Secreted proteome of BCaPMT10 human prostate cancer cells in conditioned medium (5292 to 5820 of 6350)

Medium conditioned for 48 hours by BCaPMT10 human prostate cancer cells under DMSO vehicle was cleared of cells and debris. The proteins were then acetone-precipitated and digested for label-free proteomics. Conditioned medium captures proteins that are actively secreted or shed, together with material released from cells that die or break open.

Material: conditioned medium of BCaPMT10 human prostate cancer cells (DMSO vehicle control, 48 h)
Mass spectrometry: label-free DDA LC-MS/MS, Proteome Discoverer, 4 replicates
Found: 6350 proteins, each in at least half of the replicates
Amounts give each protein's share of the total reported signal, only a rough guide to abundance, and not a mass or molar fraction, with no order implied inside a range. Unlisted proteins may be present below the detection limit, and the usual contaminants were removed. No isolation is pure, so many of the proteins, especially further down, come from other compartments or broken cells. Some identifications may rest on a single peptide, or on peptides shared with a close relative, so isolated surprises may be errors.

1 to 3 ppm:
symbol	known_location
AACS	cytoplasm and cytosol
ABCC6	basal cell membrane and basolateral cell membrane
ACAD10	
ACSF3	mitochondrion
ACYP2	
ADD3	cytoplasm and cytoskeleton
AKT2	cytoplasm and nucleus
ALDH4A1	mitochondrion
ALG1	endoplasmic reticulum
ALS2	
AMPH	cytoplasmic vesicle and secretory vesicle
ANKRD40	
APOBEC3C	nucleus and cytoplasm
APOLD1	cell membrane and cell junction
ARID4A	nucleus
ARL2	mitochondrion and cytoplasm
ARL6IP4	nucleus and nucleolus
ARMC1	cytoplasm and mitochondrion
ASCC3	nucleus and cytoplasm
ASPM	cytoplasm and cytoskeleton
ATF6B	endoplasmic reticulum and nucleus
ATF7	nucleus and nucleoplasm
ATG101	cytoplasm and preautophagosomal structure
ATP5MGL	mitochondrion
ATP5MK	mitochondrion
ATP6V1D	membrane and cytoplasmic vesicle
AURKA	cytoplasm and cytoskeleton
AZIN2	nucleus and cytoplasm
BAG5	
BBX	nucleus
BCAP29	endoplasmic reticulum
BEX3	nucleus and cytoplasm
BLOC1S2	cytoplasm and cytoskeleton
BNIP3L	nucleus and endoplasmic reticulum
BOLA3	mitochondrion
BORCS7	lysosome
BRCC3	nucleus and cytoplasm
BSDC1	
C12orf57	cytoplasm
C1QL1	secreted
C20orf96	
CAB39L	
CACNA2D3	membrane
CAPN3	cytoplasm and nucleus
CARS2	mitochondrion
CASC3	cytoplasm and perinuclear region
CCDC124	cytoplasm and cytoskeleton
CCDC170	Golgi
CCDC22	endosome and cytoplasm
CCDC83	
CCDC88A	cell membrane and cytoplasm
CD14	cell membrane and secreted
CDC42EP4	endomembrane system and cytoplasm
CDH9	cell membrane
CDK2AP1	nucleus and chromosome
CDK6	cytoplasm and nucleus
CEP131	cytoplasm and cytoskeleton
CHCHD2	nucleus and mitochondrion
CHST15	Golgi
CHST4	Golgi
CHUK	cytoplasm and nucleus
CIAO2A	cytoplasm
CIAO3	
CLDN3	cell junction and tight junction
CLDN6	cell junction and tight junction
CLDN9	cell junction and tight junction
CLIP2	cytoplasm and cytoskeleton
CLSTN2	postsynaptic cell membrane and endoplasmic reticulum
CNKSR1	cytoplasm and membrane
CNOT9	nucleus and cytoplasm
COL3A1	secreted and extracellular space
COMMD3	cytoplasm and nucleus
COMMD4	cytoplasm and nucleus
COX7A2L	mitochondrion
COX7C	mitochondrion
CPSF4	nucleus
CROCC2	
CRP	secreted
CSNK1G3	cytoplasm
CYBC1	endoplasmic reticulum
CYBRD1	cell membrane and apical cell membrane
CYFIP2	cytoplasm and nucleus
CYP24A1	mitochondrion
CYTH3	cytoplasm and cytosol
DCAF12	cytoplasm and cytoskeleton
DCTN5	cytoplasm and cytoskeleton
DEGS1	mitochondrion and endoplasmic reticulum
DENND6A	recycling endosome and cytoplasm
DERA	cytoplasm and cytoplasmic granule
DHRS2	mitochondrion and nucleus
DIXDC1	cell junction and focal adhesion
DNAH17	cytoplasm and cytoskeleton
DNAJA4	membrane
DNAJB14	endoplasmic reticulum and nucleus
DNAJC25	membrane
DUSP23	cytoplasm and cytosol
EFCAB7	cell projection and cilium membrane
EFL1	
EGLN2	nucleus
EIF4E2	cytoplasm and p-body
ELOA	nucleus
ELOVL5	endoplasmic reticulum and cell projection
EML2	cytoplasm and cytoskeleton
ENPEP	cell membrane
ERGIC2	endoplasmic reticulum and Golgi
ERO1B	endoplasmic reticulum
ERVFC1-1	virion
ERVPABLB-1	cell membrane
ESRRA	nucleus and cytoplasm
EXD2	mitochondrion and nucleus
EXOC1	midbody and midbody ring
EXOC8	cytoplasm and perinuclear region
FAM111B	
FAM177A1	
FAM219A	
FAM43A	
FAM78B	
FAM90A23	
FAM91A1	Golgi and cytoplasmic vesicle
FANK1	nucleus and cytoplasm
FAT3	membrane
FBXO22	cytoplasm and nucleus
FLOT1	cell membrane and endosome
FLT4	cell membrane and cytoplasm
FRMD6	cytoplasm and cell membrane
FSAF1	chromosome and nucleus
FYCO1	cytoplasmic vesicle and autophagosome
GABARAPL1	cytoplasmic vesicle and autophagosome
GABARAPL2	cytoplasmic vesicle and autophagosome
GABPA	nucleus
GABPB1	nucleus
GABRG1	postsynaptic cell membrane and cell membrane
GALNT8	Golgi
GALNT9	Golgi
GATB	mitochondrion
GBP6	cytoplasmic vesicle
GINS1	nucleus and chromosome
GLIPR1	membrane
GLMN	
GMPPA	cytoplasm
GNA15	
GPATCH3	nucleus and cytoplasm
GTF2E2	nucleus
GTF3C2	nucleus
GTF3C3	nucleus
GUSB	lysosome
HAGH	mitochondrion and cytoplasm
HDX	nucleus
HEATR4	
HPF1	chromosome and nucleus
HRH1	cell membrane
IQCE	cell projection and cilium membrane
IREB2	cytoplasm
ITPRIPL2	membrane
JAK1	endomembrane system
JAK3	endomembrane system and cytoplasm
JMJD6	nucleus and nucleoplasm
KCNN4	cell membrane and cell projection
KIAA1328	
KIAA1671	
KIF20A	Golgi and cytoplasm
KIF20B	nucleus and cytoplasm
KIF6	cytoplasm and cytoskeleton
KMT2E	chromosome and cytoplasm
KRBA1	
KTI12	
LARS2	mitochondrion
LCMT1	
LDHAL6A	cytoplasm
LILRA3	secreted
LIMS2	nucleus and cell junction
LMAN2L	endoplasmic reticulum and Golgi
LNPK	endoplasmic reticulum
LRP1	cell membrane and membrane
LRRC10B	
LRRCC1	cytoplasm and cytoskeleton
LRRFIP2	
LYST	cytoplasm
MACROD1	nucleus
MANEAL	Golgi
MAPRE2	cytoplasm and cytoskeleton
MBOAT2	endoplasmic reticulum
MCHR2	cell membrane
MED28	nucleus and cytoplasm
MEX3A	cytoplasm and nucleus
MINK1	cytoplasm and postsynaptic density
MKRN3	nucleus
MME	cell membrane
MMP13	secreted and extracellular space
MON1B	
MORF4L2	nucleus
MORN3	cytoplasmic vesicle and secretory vesicle
MROH2A	
MRPL23	mitochondrion
MRPS18C	mitochondrion
MTOR	lysosome and endoplasmic reticulum
MUC3B	membrane
MUL1	mitochondrion and peroxisome
MVB12A	cytoplasm and nucleus
MYH11	melanosome
MYL2	cytoplasm and myofibril
MYO9B	cytoplasm and cell cortex
MYOG	nucleus
N4BP2L1	
NDC1	nucleus and nuclear pore complex
NDUFA12	mitochondrion
NECTIN3	cell membrane and postsynaptic cell membrane
NEDD4	cytoplasm and nucleus
NEMP2	nucleus
NEXN	cytoplasm and cytoskeleton
NME2P1	
NME7	cytoplasm and cytoskeleton
NPHP1	cell junction and adherens junction
NPIPB6	
NR6A1	nucleus
NRP1	secreted and mitochondrion
NUBPL	mitochondrion
NUDT16	nucleus and nucleoplasm
NYNRIN	membrane
ORC2	nucleus
OSBPL9	late endosome membrane and Golgi
PABPC1L	cytoplasm
PANX1	cell membrane and endoplasmic reticulum
PCCB	mitochondrion
PCDHGA8	cell membrane
PCSK7	Golgi
PDE2A	cell membrane and mitochondrion
PDGFRL	secreted
PER3	cytoplasm and nucleus
PIK3C2A	cell membrane and cytoplasmic vesicle
PLCG1	cell projection and lamellipodium
PLEKHA2	cytoplasm and cell membrane
PLEKHG3	cytoplasm and cytoskeleton
PNKD	cell membrane and mitochondrion
POSTN	Golgi and secreted
POU2F1	nucleus
POU2F2	cytoplasm and nucleus
POU2F3	nucleus
PPAN	nucleus and nucleolus
PPARGC1A	nucleus and pml body
PPIG	nucleus
PPIP5K2	cytoplasm and cytosol
PPP1R8	nucleus and cytoplasm
PPP2R2B	cytoplasm and cytoskeleton
PPP2R5C	nucleus and chromosome
PPP4R3B	cytoplasm and cytoskeleton
PRAP1	secreted and endoplasmic reticulum
PRKACG	
PRKAG3	
PRMT3	cytoplasm and cytosol
PSMB10	cytoplasm and nucleus
PTCRA	membrane and cell membrane
PTPN6	cytoplasm and nucleus
PYGM	
Q6ZS49	
Q6ZVL8	
RAB11FIP5	cytoplasm and recycling endosome membrane
RAB23	cell membrane and cytoplasm
RAB43	cytoplasmic vesicle and phagosome
RAB5IF	endoplasmic reticulum and mitochondrion
RALGAPA1	cytoplasm and nucleus
RALGAPA2	cytoplasm
RASAL1	
RB1	nucleus and cytoplasm
RBP1	cytoplasm and lipid droplet
REEP6	endoplasmic reticulum and cytoplasmic vesicle
RETREG3	endoplasmic reticulum
RINT1	cytoplasm and endoplasmic reticulum
RIOK2	cytoplasm
RIPOR2	cytoplasm and cytoskeleton
RNF168	nucleus
RNGTT	nucleus
RPAP3	
RPP25L	nucleus
RPS6KA1	nucleus and cytoplasm
RRAD	cell membrane
RRAGA	cytoplasm and nucleus
RWDD1	
RXFP3	cell membrane
SALL4	cytoplasm and nucleus
SAMD3	
SAMD9L	early endosome and mitochondrion
SCAND3	nucleus
SEC14L2	cytoplasm and nucleus
SFTPD	secreted and extracellular space
SGF29	nucleus
SGO2	nucleus and chromosome
SIM2	nucleus
SLAIN2	cytoplasm and cytoskeleton
SLC1A2	cell membrane
SLC25A4	mitochondrion and membrane
SLC35D2	Golgi
SLC7A2	cell membrane
SLC7A9	apical cell membrane and cell membrane
SLIT2	secreted
SMYD5	cytoplasm
SNAI1	nucleus and cytoplasm
SP100	nucleus and pml body
SPART	cytoplasm and midbody
SPATA22	chromosome
SPTBN5	cytoplasm and cytoskeleton
SRBD1	
SRCAP	nucleus
SRD5A1	microsome membrane and endoplasmic reticulum
SRSF8	nucleus
STAG1	nucleus and chromosome
STAT6	cytoplasm and nucleus
STK4	cytoplasm and nucleus
STX17	endoplasmic reticulum and smooth endoplasmic reticulum membrane
STX1A	cytoplasmic vesicle and secretory vesicle
STX7	early endosome membrane
SUDS3	nucleus
SULT1E1	cytoplasm and cytosol
SVIP	membrane and smooth endoplasmic reticulum membrane
SWT1	
SYN3	cytoplasmic vesicle and secretory vesicle
SYNPO2	nucleus and cytoplasm
SYPL1	cytoplasmic vesicle membrane and melanosome
TAPT1	cytoplasm and cytoskeleton
TBC1D1	nucleus
TBC1D19	
TBC1D31	cytoplasm and cytoskeleton
TBL1X	nucleus
TCEAL2	nucleus
TENM2	cell membrane and presynaptic cell membrane
TEX9	cytoplasm and cytoskeleton
TGFA	secreted and extracellular space
THBS3	
TMA16	nucleus
TMCC3	endoplasmic reticulum
TMEM11	mitochondrion
TMEM132A	Golgi and endoplasmic reticulum
TMEM165	Golgi
TMEM41B	endoplasmic reticulum and endomembrane system
TMEM63A	lysosome and early endosome membrane
TMEM70	mitochondrion
TMPRSS11D	cell membrane and secreted
TMPRSS9	cell membrane
TNFAIP8	cytoplasm
TNPO3	nucleus and cytoplasm
TOMM6	mitochondrion
TOMM7	mitochondrion
TRAF3IP2	
TRAK1	cytoplasm and nucleus
TRAPPC2L	cytoplasm and perinuclear region
TRIM27	nucleus and cytoplasm
TRIM72	cell membrane and sarcolemma
TRIP4	nucleus and cytoplasm
TRMT1L	nucleus and nucleolus
TSEN34	nucleus and nucleolus
TXNIP	cytoplasm and nucleus
TYMS	nucleus and cytoplasm
UBAC1	cytoplasm
UBE2G2	endoplasmic reticulum and lipid droplet
UBE2T	nucleus
UBE3D	cytoplasm
UCK2	
UNC80	cell membrane
URAD	peroxisome
URB2	nucleus and nucleolus
USH2A	cell projection and stereocilium membrane
UTP23	nucleus and nucleolus
VKORC1L1	endoplasmic reticulum
VMA22	endosome and lysosome
VPS25	cytoplasm and endosome membrane
VTI1B	early endosome membrane and late endosome membrane
YRDC	cytoplasm and mitochondrion
YTHDC2	cytoplasm and perinuclear region
YTHDF1	cytoplasm and p-body
ZC3H4	chromosome
ZFHX4	nucleus
ZNF251	nucleus
ZNF266	nucleus
ZNF416	nucleus
ZNF516	nucleus
ZNF534	nucleus
ZNF546	nucleus
ZNF561	nucleus
ZNF598	cytoplasm and cytosol
ZNF729	nucleus
ZNF749	nucleus
ZNF77	nucleus
ZNF804A	
ZNFX1	mitochondrion and cytoplasm

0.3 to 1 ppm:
gene_name	known_location
AFMID	cytoplasm and cytosol
AK6	cytoplasm and nucleus
AOX1	cytoplasm
ARFIP1	Golgi
ARID1A	nucleus
ATP6V1C2	
BCS1L	mitochondrion
BRD3	nucleus and chromosome
C10orf67	mitochondrion
C17orf75	Golgi and cytoplasmic vesicle
C1D	nucleus and cytoplasm
CACNA1F	membrane
CAMK2D	cell membrane and sarcolemma
CCNF	nucleus and cytoplasm
CD274	cell membrane and early endosome membrane
CDC20	cytoplasm and cytoskeleton
CDIPTOSP	
CDR2L	
CEP55	cytoplasm and cytoskeleton
CFAP119	cell projection and cilium
CHAF1B	nucleus and cytoplasm
COMMD6	nucleus and cytoplasm
CORO1A	cytoplasm and cytoskeleton
CTTNBP2NL	cell projection and lamellipodium
CYTH2	cell membrane and cytoplasm
DCUN1D2	cytoplasm and nucleus
DERL2	endoplasmic reticulum
DERL3	endoplasmic reticulum
DHX37	nucleus and nucleolus
DHX8	nucleus
DIAPH2	cytoplasm and cytosol
DNAH11	cytoplasm and cytoskeleton
DND1	nucleus and cytoplasm
EFCAB5	
EML1	cytoplasm and perinuclear region
EPB41L3	cytoplasm and cytoskeleton
EPN2	cytoplasm and cytoplasmic vesicle
FAM114A1	cytoplasm
FAM120A2P	
FAM83B	cytoplasm and membrane
FASLG	cell membrane and cytoplasmic vesicle lumen
FBXL13	cytoplasm and cytoskeleton
FGD5	cytoplasm and cytoskeleton
FIS1	mitochondrion and peroxisome
FPGS	mitochondrion and cytoplasm
FRAS1	cell membrane
FSTL5	secreted
GALNT13	Golgi
GOLPH3	Golgi and mitochondrion
GRAMD1C	endoplasmic reticulum and cell membrane
GTF2IRD1	nucleus
GUK1	photoreceptor inner segment and cytoplasm
HAUS1	cytoplasm and cytoskeleton
HEATR6	
HTRA4	secreted
IFT88	cytoplasm and cytoskeleton
IGF1	secreted
IL16	secreted and cytoplasm
IL27	secreted
ITPK1	
KCTD11	
KCTD15	nucleus
KIAA0753	cytoplasm and cytoskeleton
KIF13A	cytoplasm and cytoskeleton
KMT5A	nucleus and chromosome
LEO1	nucleus
LNX1	cytoplasm
LPP	nucleus and cytoplasm
LTBP4	secreted and extracellular space
MAN1A2	Golgi
MAP2K2	cytoplasm and membrane
MAPK6	cytoplasm and nucleus
MCCD1	mitochondrion
MGAT5	Golgi and secreted
MKX	nucleus
MOXD1	endoplasmic reticulum
MRM2	mitochondrion
MRTFB	nucleus
MX1	cytoplasm and endoplasmic reticulum
MYH6	cytoplasm and myofibril
MYO16	cytoplasm
MYO3B	cytoplasm and cytoskeleton
MYO7A	cytoplasm and cell cortex
MYOT	cell membrane and sarcolemma
NDUFB4	mitochondrion
NECAP2	cytoplasmic vesicle and clathrin-coated vesicle membrane
NLRP12	cytoplasm
NOPCHAP1	nucleus
NPW	secreted
OLFML1	secreted
OXNAD1	
PAN2	cytoplasm and p-body
PAPOLG	nucleus
PHLDA3	cytoplasm and membrane
PI16	secreted
PLPP6	endoplasmic reticulum and nucleus
PPP1R18	cytoplasm and cytoskeleton
PRAMEF19	
PRKAR1B	cell membrane
PRR11	cytoplasm and nucleus
PTPMT1	mitochondrion
QTRT2	cytoplasm and mitochondrion
RAB31	Golgi and early endosome
RBBP9	
REXO1L1P	cytoplasm and nucleus
RGS9BP	membrane
RIMBP3	cytoplasm and cytoskeleton
RPUSD2	
RSBN1	nucleus
RSBN1L	nucleus
SASH3	
SCO1	mitochondrion
SCRN2	
SEPTIN6	cytoplasm and cytoskeleton
SGCE	cell membrane and sarcolemma
SIGMAR1	nucleus and cytoplasmic vesicle
SLC27A6	cell membrane and sarcolemma
SLC30A7	Golgi and cytoplasmic vesicle
SLC5A3	apical cell membrane and basolateral cell membrane
SLX4	nucleus
SNX18	endomembrane system and endosome membrane
SOD3	secreted and extracellular space
SPAG1	cytoplasm and dynein axonemal particle
SRR	
STAM2	cytoplasm and early endosome membrane
SUZ12	nucleus
TCAF2	cell membrane
TET3	nucleus and cytoplasm
TIMM8B	mitochondrion
TMF1	cytoplasm and nucleus
TMLHE	mitochondrion
TP63	nucleus
TRIM45	cytoplasm and nucleus
TRIM58	
TRPM2	cell membrane and perikaryon
UBE2D4	
UGT8	membrane and endoplasmic reticulum
VARS2	mitochondrion
VILL	
VPS52	Golgi and endosome membrane
WDR37	cytoplasm and nucleus
ZDHHC20	Golgi and cell membrane
ZNF213	nucleus
ZNF519	nucleus
ZNF721	nucleus